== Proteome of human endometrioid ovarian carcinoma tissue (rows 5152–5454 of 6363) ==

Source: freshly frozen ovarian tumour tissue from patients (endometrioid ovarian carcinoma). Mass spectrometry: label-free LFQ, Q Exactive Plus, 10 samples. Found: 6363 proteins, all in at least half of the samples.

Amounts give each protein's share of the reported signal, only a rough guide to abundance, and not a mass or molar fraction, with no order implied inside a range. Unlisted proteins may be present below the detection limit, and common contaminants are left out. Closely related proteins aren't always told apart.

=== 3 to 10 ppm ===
gene name	description
ACTN2	Alpha-actinin-2
ADAMTSL2	ADAMTS-like protein 2
AFG2A	ATPase family gene 2 protein homolog A
AKAP17A	A-kinase anchor protein 17A
ALDH1A3	Retinaldehyde dehydrogenase 3
ALG12	Dol-P-Man:Man(7)GlcNAc(2)-PP-Dol alpha-1,6-mannosyltransferase
ALG13	UDP-N-acetylglucosamine transferase subunit ALG13
ALG3	Dol-P-Man:Man(5)GlcNAc(2)-PP-Dol alpha-1,3-mannosyltransferase
AMACR	Alpha-methylacyl-CoA racemase
ANAPC4	Anaphase-promoting complex subunit 4
ARHGEF11	Rho guanine nucleotide exchange factor 11
ARHGEF40	Rho guanine nucleotide exchange factor 40
ARMC6	Armadillo repeat-containing protein 6
ATAD2	ATPase family AAA domain-containing protein 2
ATF6B	Cyclic AMP-dependent transcription factor ATF-6 beta
ATG9A	Autophagy-related protein 9A
BCAR1	Breast cancer anti-estrogen resistance protein 1
BICDL2	BICD family-like cargo adapter 2
BTK	Tyrosine-protein kinase BTK
C1orf50	Uncharacterized protein C1orf50
C9orf78	Splicing factor C9orf78
CACNA2D1	Voltage-dependent calcium channel subunit alpha-2/delta-1
CCDC43	Coiled-coil domain-containing protein 43
CCDC86	Coiled-coil domain-containing protein 86
CCNT1	Cyclin-T1
CCZ1/CCZ1B	Vacuolar fusion protein CCZ1 homolog
CD200	OX-2 membrane glycoprotein
CD36	Platelet glycoprotein 4
CDC26	Anaphase-promoting complex subunit CDC26
CDC42EP1	Cdc42 effector protein 1
CDK18	Cyclin-dependent kinase 18
CEL	Bile salt-activated lipase
CLDN4	Claudin-4
CLDN7	Claudin-7
CNNM3	Metal transporter CNNM3
COMMD6	COMM domain-containing protein 6
COMMD7	COMM domain-containing protein 7
COMTD1	Catechol O-methyltransferase domain-containing protein 1
CRBN	Protein cereblon
CSPG4	Chondroitin sulfate proteoglycan 4
CWC22	Pre-mRNA-splicing factor CWC22 homolog
DDX10	Probable ATP-dependent RNA helicase DDX10
DDX41	Probable ATP-dependent RNA helicase DDX41
DLX6	Homeobox protein DLX-6
DMAC1	Distal membrane-arm assembly complex protein 1
DNAJC17	DnaJ homolog subfamily C member 17
DPAGT1	UDP-N-acetylglucosamine--dolichyl-phosphate N-acetylglucosaminephosphotransferase
DPY19L3	Protein C-mannosyl-transferase DPY19L3
EARS2	Nondiscriminating glutamyl-tRNA synthetase EARS2, mitochondrial
EIF1B	Eukaryotic translation initiation factor 1b
EIF4E2	Eukaryotic translation initiation factor 4E type 2
ERI1	3'-5' exoribonuclease 1
FAM234A	Protein FAM234A
FBXO7	F-box only protein 7
FCN3	Ficolin-3
FETUB	Fetuin-B
FGD4	FYVE, RhoGEF and PH domain-containing protein 4
FMO1	Flavin-containing monooxygenase 1
FUT8	Alpha-(1,6)-fucosyltransferase
FZD1	Frizzled-1
GABARAPL1/GABARAP	Gamma-aminobutyric acid receptor-associated protein-like 1
GASK1B	Golgi-associated kinase 1B
GET1	Guided entry of tail-anchored proteins factor 1
GGT7	Glutathione hydrolase 7
GIMAP8	GTPase IMAP family member 8
GON7	EKC/KEOPS complex subunit GON7
GORASP1	Golgi reassembly-stacking protein 1
GPATCH8	G patch domain-containing protein 8
GPN1	GPN-loop GTPase 1
GTPBP6	Putative GTP-binding protein 6
HSBP1	Heat shock factor-binding protein 1
HSPA12B	Heat shock 70 kDa protein 12B
HYI	Putative hydroxypyruvate isomerase
IFT122	Intraflagellar transport protein 122 homolog
INPP5A	Inositol polyphosphate-5-phosphatase A
LDHD	Probable D-lactate dehydrogenase, mitochondrial
LETMD1	LETM1 domain-containing protein 1
LPXN	Leupaxin
LRCH4	Leucine-rich repeat and calponin homology domain-containing protein 4
MAD2L1	Mitotic spindle assembly checkpoint protein MAD2A
MAPK8	Mitogen-activated protein kinase 8
MARK3	MAP/microtubule affinity-regulating kinase 3
MCM3AP	Germinal-center associated nuclear protein
MRPL34	Large ribosomal subunit protein bL34m
MRPS12	Small ribosomal subunit protein uS12m
MRPS21	Small ribosomal subunit protein bS21m
MSANTD2	Myb/SANT-like DNA-binding domain-containing protein 2
MSX1	Homeobox protein MSX-1
MTMR2	Phosphatidylinositol-3,5-bisphosphate 3-phosphatase MTMR2
MTMR6	Phosphatidylinositol-3,5-bisphosphate 3-phosphatase MTMR6
MXRA5	Matrix-remodeling-associated protein 5
MYO5A	Unconventional myosin-Va
NAA35	N-alpha-acetyltransferase 35, NatC auxiliary subunit
NCOR1	Nuclear receptor corepressor 1
NDRG4	Protein NDRG4
NDUFAF5	Arginine-hydroxylase NDUFAF5, mitochondrial
NKTR	NK-tumor recognition protein
NPNT	Nephronectin
NT5DC3	5'-nucleotidase domain-containing protein 3
NTHL1	Endonuclease III-like protein 1
OMA1	Metalloendopeptidase OMA1, mitochondrial
ORC2	Origin recognition complex subunit 2
ORC4	Origin recognition complex subunit 4
PACSIN1	Protein kinase C and casein kinase substrate in neurons protein 1
PADI4	Protein-arginine deiminase type-4
PALS1	Protein PALS1
PARD3	Partitioning defective 3 homolog
PCMTD1	Protein-L-isoaspartate O-methyltransferase domain-containing protein 1
PECR	Peroxisomal trans-2-enoyl-CoA reductase
PGPEP1	Pyroglutamyl-peptidase 1
PHACTR4	Phosphatase and actin regulator 4
PHF3	PHD finger protein 3
PICK1	PRKCA-binding protein
PLAUR	Urokinase plasminogen activator surface receptor
PLPP1	Phospholipid phosphatase 1
PLVAP	Plasmalemma vesicle-associated protein
PLXNB1	Plexin-B1
PM20D2	Xaa-Arg dipeptidase
POLR2J3/POLR2J2/POLR2J	DNA-directed RNA polymerase II subunit RPB11-b2
POM121	Nuclear envelope pore membrane protein POM 121
POMGNT1	Protein O-linked-mannose beta-1,2-N-acetylglucosaminyltransferase 1
PPP1R11	E3 ubiquitin-protein ligase PPP1R11
PRKCQ	Protein kinase C theta type
PRPF39	Pre-mRNA-processing factor 39
PSME3IP1	PSME3-interacting protein
PSPH	Phosphoserine phosphatase
PTBP2	Polypyrimidine tract-binding protein 2
QRSL1	Glutamyl-tRNA(Gln) amidotransferase subunit A, mitochondrial
RAB2B	Ras-related protein Rab-2B
RAPH1	Ras-associated and pleckstrin homology domains-containing protein 1
RBFOX2	RNA binding protein fox-1 homolog 2
RBM45	RNA-binding protein 45
RCL1	RNA 3'-terminal phosphate cyclase-like protein
RFK	Riboflavin kinase
RIF1	Telomere-associated protein RIF1
RMC1	Regulator of MON1-CCZ1 complex
RNF214	RING finger protein 214
RRP15	RRP15-like protein
SCYL3	Protein-associating with the carboxyl-terminal domain of ezrin
SDK1	Protein sidekick-1
SHFL	Shiftless antiviral inhibitor of ribosomal frameshifting protein
SIRT3	NAD-dependent protein deacetylase sirtuin-3, mitochondrial
SLC27A4	Long-chain fatty acid transport protein 4
SLC7A1	High affinity cationic amino acid transporter 1
SMIM20	Small integral membrane protein 20
SPATS2	Spermatogenesis-associated serine-rich protein 2
SPINT2	Kunitz-type protease inhibitor 2
SPNS1	Protein spinster homolog 1
SPOUT1	28S rRNA (uridine-N(3))-methyltransferase
SRD5A3	Polyprenal reductase
STX10	Syntaxin-10
STX11	Syntaxin-11
STX17	Syntaxin-17
SULT1A1/SULT1A2	Sulfotransferase 1A1
TAOK1	Serine/threonine-protein kinase TAO1
TCAF1	TRPM8 channel-associated factor 1
TGFBRAP1	Transforming growth factor-beta receptor-associated protein 1
TMEM128	Transmembrane protein 128
TMEM41A	Transmembrane protein 41A
TMEM62	Transmembrane protein 62
TMEM63B	Mechanosensitive cation channel TMEM63B
TMEM68	DGAT1/2-independent enzyme synthesizing storage lipids
TMEM97	Sigma intracellular receptor 2
TRAPPC11	Trafficking protein particle complex subunit 11
TRAPPC2L	Trafficking protein particle complex subunit 2-like protein
TTI1	TELO2-interacting protein 1 homolog
TVP23C/TVP23B	Golgi apparatus membrane protein TVP23 homolog C
UBAC2	Ubiquitin-associated domain-containing protein 2
UBL4A	Ubiquitin-like protein 4A
UBP1	Upstream-binding protein 1
UNG	Uracil-DNA glycosylase
UXS1	UDP-glucuronic acid decarboxylase 1
VSNL1	Visinin-like protein 1
WDR7	WD repeat-containing protein 7
XIAP	E3 ubiquitin-protein ligase XIAP
XPO4	Exportin-4
YJU2	Splicing factor YJU2
YTHDC2	3'-5' RNA helicase YTHDC2
ZC3H13	Zinc finger CCCH domain-containing protein 13
ZCCHC8	Zinc finger CCHC domain-containing protein 8
ZMAT2	Zinc finger matrin-type protein 2
ZNF384	Zinc finger protein 384
ZNG1A/ZNG1B/ZNG1C/…	Zinc-regulated GTPase metalloprotein activator 1A

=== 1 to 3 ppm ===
gene	description
ACOX2	Peroxisomal acyl-coenzyme A oxidase 2
ADCK1	AarF domain-containing protein kinase 1
AIFM2	Ferroptosis suppressor protein 1
AKAP1	A-kinase anchor protein 1, mitochondrial
ALG9	Alpha-1,2-mannosyltransferase ALG9
ARSD	Arylsulfatase D
AVEN	Cell death regulator Aven
BAD	Bcl2-associated agonist of cell death
BCL7C	B-cell CLL/lymphoma 7 protein family member C
BET1L	BET1-like protein
BNIP3L	BCL2/adenovirus E1B 19 kDa protein-interacting protein 3-like
BOLA1	BolA-like protein 1
CBL	E3 ubiquitin-protein ligase CBL
CCDC117	Coiled-coil domain-containing protein 117
CCDC9	Coiled-coil domain-containing protein 9
CDH13	Cadherin-13
CDK7	Cyclin-dependent kinase 7
CFAP36	Cilia- and flagella-associated protein 36
CHCHD7	Coiled-coil-helix-coiled-coil-helix domain-containing protein 7
CLN3	Battenin
CMSS1	Protein CMSS1
COIL	Coilin
COL11A1	Collagen alpha-1(XI) chain
COQ7	NADPH-dependent 3-demethoxyubiquinone 3-hydroxylase, mitochondrial
COX14	Cytochrome c oxidase assembly protein COX14
CRNN	Cornulin
CYP4F3/CYP4F2	Cytochrome P450 4F3
DDX51	ATP-dependent RNA helicase DDX51
DFFB	DNA fragmentation factor subunit beta
DNAJB4	DnaJ homolog subfamily B member 4
DOK1	Docking protein 1
DPH5	Diphthine methyl ester synthase
DUSP12	Dual specificity protein phosphatase 12
DYM	Dymeclin
EDEM3	ER degradation-enhancing alpha-mannosidase-like protein 3
ERCC3	General transcription and DNA repair factor IIH helicase/translocase subunit XPB
F8A1	40-kDa huntingtin-associated protein
FAM174A	Membrane protein FAM174A
FCN1	Ficolin-1
FYB1	FYN-binding protein 1
GAMT	Guanidinoacetate N-methyltransferase
GEMIN4	Gem-associated protein 4
GLE1	mRNA export factor GLE1
GLT8D1	Glycosyltransferase 8 domain-containing protein 1
GOLGA7	Golgin subfamily A member 7
GPRC5B	G-protein coupled receptor family C group 5 member B
GTF2E2	Transcription initiation factor IIE subunit beta
HBZ	Hemoglobin subunit zeta
HDDC3	Guanosine-3',5'-bis(diphosphate) 3'-pyrophosphohydrolase MESH1
IFT140	Intraflagellar transport protein 140 homolog
INPP1	Inositol polyphosphate 1-phosphatase
INPP4B	Inositol polyphosphate 4-phosphatase type II
INTS9	Integrator complex subunit 9
JAK1	Tyrosine-protein kinase JAK1
KLC2	Kinesin light chain 2
LDB1	LIM domain-binding protein 1
LENG8	Leukocyte receptor cluster member 8
LIG1	DNA ligase 1
LPIN1	Phosphatidate phosphatase LPIN1
MAMDC2	MAM domain-containing protein 2
MAU2	MAU2 chromatid cohesion factor homolog
MBOAT2	Membrane-bound glycerophospholipid O-acyltransferase 2
MGME1	Mitochondrial genome maintenance exonuclease 1
MLST8	Target of rapamycin complex subunit LST8
MOCS1	Molybdenum cofactor biosynthesis protein 1
MRPL52	Large ribosomal subunit protein mL52
MRPL54	Large ribosomal subunit protein mL54
MZB1	Marginal zone B- and B1-cell-specific protein
NFKBIA	NF-kappa-B inhibitor alpha
NOL7	U3 small nucleolar RNA-associated protein NOL7
NXT1	NTF2-related export protein 1
OSBPL2	Oxysterol-binding protein-related protein 2
PDK2	[Pyruvate dehydrogenase (acetyl-transferring)] kinase isozyme 2, mitochondrial
PELO	Protein pelota homolog
PGK2	Phosphoglycerate kinase 2
PLXNA1	Plexin-A1
POLE3	DNA polymerase epsilon subunit 3
POLR1D	DNA-directed RNA polymerases I and III subunit RPAC2
POU2F1/POU2F2/POU2F3	POU domain, class 2, transcription factor 1
PPIL2	RING-type E3 ubiquitin-protein ligase PPIL2
PRRC2B	Protein PRRC2B
PSME4	Proteasome activator complex subunit 4
RANBP10	Ran-binding protein 10
RANBP6	Ran-binding protein 6
RBM19	Probable RNA-binding protein 19
RCSD1	CapZ-interacting protein
RPP38	Ribonuclease P protein subunit p38
RRP7A	Ribosomal RNA-processing protein 7 homolog A
RYR1	Ryanodine receptor 1
SDC4	Syndecan-4
SDK2	Protein sidekick-2
SECISBP2L	Selenocysteine insertion sequence-binding protein 2-like
SERPINA10	Protein Z-dependent protease inhibitor
SH3D19	SH3 domain-containing protein 19
SLC35A1	CMP-sialic acid transporter
SLC37A4	Glucose-6-phosphate exchanger SLC37A4
SLC44A4	Choline transporter-like protein 4
SMDT1	Essential MCU regulator, mitochondrial
SNX17	Sorting nexin-17
STAT5A	Signal transducer and activator of transcription 5A
SUPT4H1	Transcription elongation factor SPT4
TBC1D20	TBC1 domain family member 20
TCEA3	Transcription elongation factor A protein 3
TIMM22	Mitochondrial import inner membrane translocase subunit Tim22
TNFSF8	Tumor necrosis factor ligand superfamily member 8
TOR2A	Torsin-2A
TRIM24	Transcription intermediary factor 1-alpha
TRIM29	Tripartite motif-containing protein 29
TRMT61B	tRNA (adenine(58)-N(1))-methyltransferase, mitochondrial
TSPAN15	Tetraspanin-15
TTC17	Tetratricopeptide repeat protein 17
TTC19	Tetratricopeptide repeat protein 19, mitochondrial
USP40	Ubiquitin carboxyl-terminal hydrolase 40
USP46	Ubiquitin carboxyl-terminal hydrolase 46
VEZF1	Vascular endothelial zinc finger 1
WDR74	WD repeat-containing protein 74
YTHDF1	YTH domain-containing family protein 1
ZBTB20	Zinc finger and BTB domain-containing protein 20
ZFYVE19	Abscission/NoCut checkpoint regulator
ZNF740	Zinc finger protein 740